# Itga1 (Integrin alpha-1) in Mus musculus

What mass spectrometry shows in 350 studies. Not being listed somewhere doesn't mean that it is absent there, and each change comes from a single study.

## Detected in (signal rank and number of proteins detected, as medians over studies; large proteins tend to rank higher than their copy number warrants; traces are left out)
mesangial cells | no. 93 of 3500 (1 study)
intestinal smooth muscle | no. 52 of 960 (1 study)
cortical astrocytes | no. 200 of 6500 (1 study)
liver sinusoidal endothelial cells | no. 230 of 6500 (1 study)
forebrain | no. 270 of 7600 (1 study)
kidney glomerulus | no. 320 of 8800 (1 study)
cerebral microvessels | no. 160 of 2300 (1 study)
brain endothelial cells | no. 200 of 3100 (7 studies, 180 to 280)
middle cerebral artery | no. 120 of 1100 (1 study)
liver endothelial cells | no. 260 of 4100 (1 study)
skeletal muscle endothelial cells | no. 150 of 810 (1 study)
glomeruli | no. 550 of 9700 (1 study)
lung endothelial cells | no. 170 of 900 (1 study)
lung | no. 480 of 5000 (21 studies, middle half 280 to 670)
small mesenteric artery | no. 230 of 1100 (1 study)
intestinal crypt (Paneth cell-enriched) | no. 230 of 1000 (1 study)
stomach | no. 640 of 7700 (3 studies, 640 to 830)
heart endothelial cells | no. 220 of 820 (1 study)
podocytes | no. 610 of 5500 (2 studies, 350 to 860)
lung tumor | no. 620 of 5500 (1 study)
glomerulus | no. 570 of 4200 (5 studies, 140 to 1400)
bone marrow inflammatory monocytes | no. 770 of 6700 (1 study)
large intestine | no. 900 of 7300 (1 study)
NSC-34 cells | no. 850 of 6300 (1 study)
back skin dermis | no. 470 of 1900 (1 study)
thoracic aorta | no. 1000 of 7900 (1 study)
mammary xenograft tumor (Homo sapiens with Mus musculus) | no. 1000 of 8100 (1 study)
superior mesenteric artery | no. 600 of 2400 (1 study)
colon | no. 730 of 3300 (12 studies, middle half 490 to 960)
kidney | no. 920 of 5100 (27 studies, middle half 670 to 1400)
kidney (Mus musculus with Mouse kidney parvovirus) | no. 630 of 2100 (1 study)
circle of Willis | no. 870 of 4000 (1 study)
intestinal villus | no. 490 of 1000 (1 study)
spleen | no. 1300 of 7000 (10 studies, middle half 720 to 1500)
lung neutrophils | no. 950 of 3800 (1 study)
intestine | no. 1200 of 6000 (4 studies, 590 to 2300)
tendon | no. 940 of 3600 (1 study)
ear dermis | no. 700 of 2000 (1 study)
colon (Mus musculus with Citrobacter rodentium) | no. 1100 of 4700 (1 study)
nucleus pulposus | no. 1000 of 4300 (1 study)
jejunum | no. 1200 of 5400 (3 studies, 730 to 1600)
cardiomyocytes | no. 1300 of 5800 (2 studies, 930 to 1600)
diaphragm | no. 1300 of 6100 (1 study)
glomerular endothelial cells | no. 1100 of 4000 (1 study)
gonadal white adipocytes | no. 1500 of 7600 (1 study)
heart left ventricle | no. 1200 of 4600 (4 studies, 550 to 1600)
visceral adipose tissue | no. 1400 of 6300 (2 studies, 740 to 2000)
hepatocytes | no. 1400 of 6600 (3 studies, 920 to 1500)
aortic root | no. 850 of 2400 (1 study)
cardiac outflow tract | no. 1400 of 6200 (1 study)
cecum | no. 1100 of 4200 (1 study)
subcutaneous adipose tissue | no. 1400 of 6200 (2 studies, 540 to 2300)
brown adipose tissue | no. 1200 of 4500 (10 studies, middle half 730 to 1300)
ileum | no. 1100 of 3800 (2 studies, 470 to 1800)
kidney tubules | no. 1400 of 6100 (2 studies, 1300 to 1500)
pancreatic cancer cells | no. 1500 of 7100 (1 study)
distal colon | no. 1400 of 6000 (1 study)
lung fibroblasts | no. 1600 of 7100 (1 study)
epididymal white adipose tissue | no. 1500 of 5500 (4 studies, 1100 to 1700)
fibroblasts | no. 1800 of 7900 (1 study)
submandibular gland | no. 1300 of 3900 (1 study)
aorta | no. 1300 of 4000 (4 studies, 930 to 1700)
adipose tissue | no. 1700 of 6500 (1 study)
sublingual gland | no. 1400 of 3900 (1 study)
muscle-tendon junction | no. 1300 of 3400 (1 study)
astrocytes | no. 1800 of 6800 (2 studies, 730 to 2900)
calvarial osteoblasts | no. 1500 of 4800 (1 study)
abscess interface (Mus musculus with Staphylococcus aureus) | no. 1100 of 2200 (1 study)
heart infarct border zone | no. 1200 of 2900 (1 study)
subcutaneous white adipose tissue | no. 1800 of 6100 (3 studies, 1700 to 2700)
liver | no. 1700 of 5100 (77 studies, middle half 1200 to 2200)
proximal colon | no. 1800 of 5900 (1 study)
sciatic nerve | no. 1800 of 5500 (6 studies, 1400 to 2600)
cortical GFP-negative cells | no. 1700 of 4700 (1 study)
liver-recruited macrophages | no. 1700 of 4600 (1 study)
gonadal adipose tissue | no. 2000 of 6400 (1 study)
ovary | no. 2100 of 6900 (2 studies, 1600 to 2500)
heart | no. 1700 of 4500 (23 studies, middle half 1300 to 2000)
kidney cortex | no. 1100 of 1700 (2 studies, 980 to 1100)
small intestine | no. 2000 of 6000 (2 studies, 1400 to 2600)
cecal submucosal edema | no. 1200 of 2100 (1 study)
soleus muscle | no. 1900 of 4900 (4 studies, 1400 to 2200)
muscle | no. 1600 of 3500 (2 studies, 890 to 2300)
bone marrow | no. 2400 of 7600 (2 studies, 1500 to 3200)
right ventricle | no. 1900 of 4800 (4 studies, 1300 to 2000)
left ventricle | no. 2000 of 4900 (4 studies, 1700 to 2000)
left atrium | no. 2100 of 5300 (2 studies, 2000 to 2200)
aortic arch | no. 1300 of 1900 (2 studies, 1100 to 1400)
cortex | no. 2300 of 6700 (1 study)
pancreas | no. 2400 of 7000 (3 studies, 1100 to 3200)
skeletal muscle | no. 1900 of 4200 (6 studies, 1300 to 2400)
intestinal epithelial cells | no. 2500 of 7300 (1 study)
spinal cord macrophages | no. 2700 of 8400 (1 study)
mIMCD-3 cells | no. 2200 of 5100 (2 studies, 2100 to 2300)
dorsal root ganglion | no. 2700 of 7900 (3 studies, 1900 to 3100)
right atrium | no. 2300 of 5500 (2 studies)
prostate | no. 1800 of 3100 (2 studies, 1700 to 1900)
AML cells | no. 2400 of 5600 (1 study)
bone marrow monocytes | no. 2100 of 4100 (1 study)
embryonic fibroblasts | no. 2600 of 6500 (10 studies, middle half 2200 to 3300)
Neuro-2a cells | no. 2800 of 6900 (3 studies, 2100 to 3000)
cortico-hippocampal neurons | no. 2100 of 3800 (1 study)
NCU10K cells | no. 2100 of 3600 (1 study)
AML12 cells | no. 2700 of 5800 (2 studies, 1700 to 3700)
thalamus | no. 3300 of 8800 (1 study)
striatum | no. 3100 of 7700 (2 studies, 2200 to 4100)
tibialis anterior muscle | no. 2000 of 3000 (1 study)
brain | no. 3100 of 6400 (20 studies, middle half 2000 to 3700)
quadriceps muscle | no. 2700 of 4700 (2 studies)
posterior presomitic mesoderm | no. 3500 of 7800 (1 study)
gastrocnemius muscle | no. 2800 of 4700 (2 studies, 2700 to 2900)
cerebral cortex | no. 3400 of 6600 (3 studies, 2600 to 3800)
bone marrow-derived macrophages | no. 3700 of 7800 (1 study)
cancer-associated fibroblasts | no. 3200 of 5500 (1 study)
microglia | no. 3300 of 6000 (5 studies, 1600 to 3600)
neuroblastoma tumor | no. 4000 of 8200 (2 studies, 3600 to 4400)
testis | no. 3600 of 6600 (6 studies, 1200 to 4700)
cerebellum | no. 3600 of 6600 (3 studies, 2800 to 4600)
colon epithelial cells | no. 3500 of 6200 (2 studies, 2700 to 4300)
spinal cord neural stem cells | no. 3300 of 5400 (1 study)
gastric epithelial cells | no. 3000 of 4400 (1 study)
tenocytes | no. 3600 of 6200 (1 study)
splenic red pulp macrophages | no. 3800 of 6400 (1 study)
anterior presomitic mesoderm | no. 4100 of 7500 (1 study)
hypothalamus | no. 3900 of 6700 (2 studies, 3900 to 4000)
prefrontal cortex | no. 3900 of 6300 (2 studies, 3700 to 4000)
ML-1 cells | no. 4100 of 7000 (1 study)
skin fibroblasts | no. 3600 of 5400 (1 study)
femur | no. 3900 of 6200 (1 study)
somites | no. 4300 of 7500 (1 study)
cortical neurons | no. 4700 of 8600 (1 study)
pancreatic islets | no. 4300 of 7200 (4 studies, 2300 to 5400)
hippocampus | no. 4400 of 7100 (6 studies, 2600 to 4700)
colon epithelium (Mus musculus with Citrobacter rodentium) | no. 4200 of 6300 (1 study)
thymus | no. 4600 of 7900 (2 studies, 4400 to 4900)
CD8+ T cells | no. 5200 of 7700 (2 studies, 5000 to 5400)
retina | no. 5400 of 7700 (1 study)

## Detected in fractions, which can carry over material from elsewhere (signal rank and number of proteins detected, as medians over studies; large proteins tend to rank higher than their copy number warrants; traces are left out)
embryonic fibroblasts, cell surface | no. 43 of 570 (1 study)
M1 myeloid leukemia cells, cell surface | no. 73 of 800 (1 study)
pancreatic cancer cells, cell surface | no. 65 of 590 (1 study)
lung, extracellular vesicles | no. 170 of 2600 (1 study)
lung, integral membranes | no. 160 of 2200 (1 study)
spleen, integral membranes | no. 190 of 2200 (1 study)
urinary bladder, integral membranes | no. 170 of 1800 (1 study)
brain microvessels, microvascular fragments | no. 410 of 9100 (1 study)
lung, nuclear extract | no. 380 of 7400 (1 study)
heart, membranes | no. 440 of 4900 (1 study)
primary myoblasts, cytoplasm | no. 450 of 3800 (1 study)
lung, insoluble fraction | no. 330 of 2000 (1 study)
lung, soluble fraction | no. 350 of 1900 (1 study)
kidney, integral membranes | no. 350 of 1700 (1 study)
kidney, nuclear extract | no. 790 of 7200 (1 study)
placenta, extracellular vesicles | no. 350 of 1200 (1 study)
intestine, integral membranes | no. 470 of 1900 (1 study)
E0771 LM2 cells, plasma membrane | no. 680 of 3300 (1 study)
kidney, extracted fraction | no. 560 of 2300 (1 study)
brown adipose tissue, mitochondria | no. 900 of 4300 (1 study)
liver, cytoplasm | no. 1300 of 6600 (1 study)
bone marrow, membranes | no. 1600 of 8500 (1 study)
heart left ventricle, soluble fraction | no. 1300 of 5500 (1 study)
liver, nuclear extract | no. 1800 of 6500 (1 study)

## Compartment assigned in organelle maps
plasma membrane | liver

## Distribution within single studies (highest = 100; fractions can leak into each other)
mesangial cells 100, podocytes 9, glomerular endothelial cells 7
kidney 100, liver 50, brain 27
intestinal smooth muscle 100, intestinal crypt (Paneth cell-enriched) 26, intestinal villus 7
lung 100, kidney 59, spleen 2
kidney 100, liver 59, brain 30
lung 100, stomach 83, large intestine 53, spleen 43, down to brain 5
sciatic nerve 100, dorsal root ganglion 52, dorsal spinal cord 38, paw skin 17
fractions of 4T1 cells: small extracellular vesicles 100, 2800 g pellet 53, large extracellular vesicles 35, motile vesicles 23, down to blebbisomes 7

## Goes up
interscapular brown adipose tissue of mice; high-fat diet vs normal chow diet: 1.4× (n=4)
brown adipose tissue of mice; 12 weeks high-fat diet vs chow diet, in wild type: 1.6× (n=4)
mouse CD8 T cells activated and expanded in culture for 8 days; Dot1l knockout vs wild type: quantified only in Dot1l KO (n=4)
inguinal white adipose tissue of adult male C57BL/6J mice; high-fat diet-induced obesity vs chow-fed control: 1.6× (n=5)
kidney of adult mice; unilateral ureteral obstruction vs sham operation: 1.9× (n=5)
Lin-negative leukemia stem cells sorted from spleens of leukemic mice; Slc6a6 (TauT) knockout vs wild type: 5× (n=5)
cell-surface proteins captured from mouse M1 myeloid leukemia cells; MARCH1 overexpression vs control vector: 1.5× (n=5)
pancreatic islets of female mice; beta-cell Vps41 knockout vs floxed control: 1.9× (n=3)
sciatic nerve of C57BL/6J mice; 14-week-old vs 4-week-old females: 2.1× (n=3)
back skin of mice; old vs young: 1.5× (n=4)
sorted male germ cells from mouse testis; early diplotene vs late pachytene spermatocytes: 2.1× (n=3)
testis of 11-month-old male mice; human aromatase overexpression (AROM+) vs wild type: 5× (n=3)
testis of six-week-old male C57 mice; NHWD870 (4 mg/kg, 3 weeks) vs untreated: 1.4× (n=3)

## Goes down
cultured Kras-driven mouse cancer cells (PMXS vector control line); interferon gamma vs untreated: 1.5× (n=3)
EpCAM+ colonic epithelial cells sorted from distal colon of C57BL/6 mice; wild-type C. rodentium-attached cells (6 dpi) vs uninfected: 1.5× (n=3)
epididymal visceral white adipose tissue of mice; 8 weeks high-fat diet vs 8 weeks regular chow: 2.8× (n=5)
epididymal visceral white adipose tissue of mice; 4 weeks high-fat diet then 4 weeks chow vs 8 weeks regular chow: 6.2× (n=5)
medium conditioned for 24 h by gonadal white adipose tissue adipocytes from high-fat-diet-fed mice; medium from Atg7 knockout adipocytes vs medium from wild type adipocytes, both on high-fat diet: 3.1× (n=4)
intestinal epithelial cells isolated from the colon of mice; wild-type Citrobacter rodentium infection vs uninfected: 1.5× (n=2)
mitochondria isolated from liver of adult C3H/HeJ mice; DEN-induced tumor vs saline-treated liver: 1.6× (n=8)
livers of adult female mice after 24 h fasting; hepatocyte Tsc1 knockout with RagA GTP vs wild type: 1.3× (n=4)
quiescent primary lung fibroblasts from mice, grown to confluence in culture; 450 mOsm/l medium vs 350 mOsm/l control, both at 37 °C: 1.3× (n=2)
oocyte-like cells (mini-oocytes) induced in culture from mouse embryonic stem cells vs fully grown oocytes collected from ovaries of mice; 4F mini-oocytes (day 21) vs in vivo fully grown oocytes: quantified only in In vivo oocytes (n=3)
oocyte-like cells (mini-oocytes) induced in culture from mouse embryonic stem cells vs fully grown oocytes collected from ovaries of mice; 8F mini-oocytes (day 21) vs in vivo fully grown oocytes: 2.9× (n=3)
primary hepatocytes isolated from liver of adult male C57BL/6NTac mice and 2D-cultured vs liver of adult male C57BL/6NTac mice; 24 h 2D culture of primary hepatocytes vs whole liver: 2.6× (n=8)

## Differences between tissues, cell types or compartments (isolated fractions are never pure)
extracellular vesicles from mouse 4T1 breast cancer cells; MoVes vs small EVs: 3.8× lower (n=3)
extracellular vesicles from mouse 4T1 breast cancer cells; MoVes vs large EVs: 1.7× lower (n=3)
Mus musculus; brain capillary fraction vs whole brain lysate: 23× higher (n=4)
Mus musculus; isolated brain endothelial cells vs full brain tissue: 67× higher (n=4)
Mus musculus; GFP-positive interneurons vs GFP-negative cells, both sham: quantified only in GFP- sham (n=6)
laser-capture microdissected regions of mouse small intestine; crypt region (Paneth cell-enriched) vs smooth muscle: 3.8× lower (n=3)
Mus musculus; kidney vs brain: 3.7× higher (n=2)
Mus musculus; kidney vs brain: 3.3× higher (n=2)
Mus musculus nuclear extract; kidney vs liver, ZT4: 2.8× higher (n=3)
Mus musculus nuclear extract; kidney vs liver, ZT7: 1.8× higher (n=3)
heart tissue of mice; left atrium vs left ventricle: 1.5× lower (n=3)
Mus musculus; liver vs brain: 1.8× higher (n=2)
Mus musculus; liver vs brain: 2× higher (n=2)
Mus musculus membranes; lung vs liver: 8× higher (n=3)
Mus musculus nuclear extract; lung vs liver, ZT7: 7.2× higher (n=3)
Mus musculus nuclear extract; lung vs liver, ZT10: 6.2× higher (n=3)
Mus musculus; mesangial cells vs endothelial cells: 16× higher (n=5)
Mus musculus; epithelial cell-enriched fraction vs whole jejunum tissue: 1.9× lower (n=9)